Homo sapiens FPR2 – N-formyl peptide receptor 2

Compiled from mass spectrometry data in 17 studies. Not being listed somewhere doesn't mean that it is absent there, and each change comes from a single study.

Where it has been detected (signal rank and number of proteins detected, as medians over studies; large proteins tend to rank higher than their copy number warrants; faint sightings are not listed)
• sputum; no. 600 of 2600 (1 study)
• blood neutrophils; no. 1100 of 3900 (8 studies, middle half 960 to 1200)
• monocytes (Homo sapiens with Zika virus); no. 1400 of 2800 (1 study)
• neutrophils; no. 1500 of 3200 (3 studies, 1500 to 1800)
• monocytes; no. 1700 of 2900 (2 studies, 1400 to 2000)
• intermediate monocytes; no. 2100 of 4100 (1 study)
• blood; no. 2300 of 3400 (1 study)

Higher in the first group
• LPS (6 h) vs unstimulated [human iPSC-derived macrophages (KOLF2 line) differentiated in culture]: 2× (n=3)
• LPS (24 h) vs unstimulated [human iPSC-derived macrophages (KOLF2 line) differentiated in culture]: 6.8× (n=3)

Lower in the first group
• chronic granulomatous disease vs healthy [purified blood neutrophil granulocytes from humans]: 1.7× (n=5)

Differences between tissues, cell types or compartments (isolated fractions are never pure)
• low-density vs normal-density neutrophils, both after surgery [Homo sapiens]: 11× lower (n=4)